# Cytochrome P450 family 27 subfamily A member 1 (CYP27A1), Sus scrofa

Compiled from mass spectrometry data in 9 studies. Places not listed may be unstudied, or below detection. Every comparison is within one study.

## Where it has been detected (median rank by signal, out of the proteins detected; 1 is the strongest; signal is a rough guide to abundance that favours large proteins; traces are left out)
- anterior pituitary cells  #180 of 6400 (1 study)
- liver  #420 of 3700 (2 studies, 310 to 530)
- granulosa cells  #670 of 3100 (1 study)
- right ventricle  #1500 of 5000 (1 study)
- left atrium  #1600 of 5200 (1 study)
- left ventricle  #1600 of 5000 (1 study)
- heart left ventricle  #1400 of 3500 (1 study)
- right atrium  #1700 of 5200 (1 study)
- heart  #1500 of 2400 (1 study)
- pancreas  #3400 of 6500 (2 studies, 2900 to 3900)